**QDPR – Dihydropteridine reductase in Bos taurus [Q3T0Z7]**

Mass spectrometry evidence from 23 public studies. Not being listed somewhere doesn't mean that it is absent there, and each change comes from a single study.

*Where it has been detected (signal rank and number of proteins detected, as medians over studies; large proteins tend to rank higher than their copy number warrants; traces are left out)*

liver [no. 120 of 720 (1 study)]
kidney [no. 340 of 5200 (1 study)]
submandibular gland [no. 280 of 3100 (1 study)]
anterior pituitary [no. 380 of 3800 (1 study)]
vitreous humor [no. 260 of 1200 (1 study)]
oocytes [no. 260 of 700 (2 studies, 230 to 280)]
corpus luteum [no. 440 of 1700 (1 study)]
longissimus thoracis muscle [no. 280 of 600 (1 study)]
arcuate nucleus [no. 750 of 4300 (1 study)]
cerebral cortex [no. 420 of 1200 (1 study)]
rumen epithelium [no. 720 of 3000 (1 study)]
rumen wall [no. 310 of 560 (1 study)]
skeletal muscle [no. 450 of 940 (1 study)]
cumulus cells [no. 790 of 2100 (1 study)]
endometrial epithelial cells [no. 740 of 1700 (1 study)]
4-6 cell embryo [no. 820 of 1600 (1 study)]
blastocyst [no. 1000 of 2300 (1 study)]
embryo [no. 890 of 1700 (1 study)]
testis [no. 1600 of 4400 (1 study)]
sperm [no. 1200 of 2100 (2 studies)]
granulosa cells [no. 1900 of 4100 (1 study)]

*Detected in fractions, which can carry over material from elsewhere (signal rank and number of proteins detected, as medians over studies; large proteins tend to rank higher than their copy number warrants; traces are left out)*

seminal plasma, extracellular vesicles [no. 440 of 1800 (1 study)]
heart, mitochondria [no. 700 of 3500 (1 study)]

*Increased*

estrous cycle day 8-12 vs day 5-7 — corpus luteum of German Fleckvieh dairy cows — 1.9x (n=8)